Danio rerio desmb Desmin b [F1QK59]

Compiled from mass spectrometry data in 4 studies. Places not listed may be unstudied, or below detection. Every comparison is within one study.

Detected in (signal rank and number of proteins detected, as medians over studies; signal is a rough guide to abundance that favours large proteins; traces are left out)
gastrointestinal tract  rank 280 of 1700 (1 study)
larval trunk  rank 690 of 5700 (1 study)
testis  rank 620 of 1100 (1 study)
larva  rank 4000 of 6000 (1 study)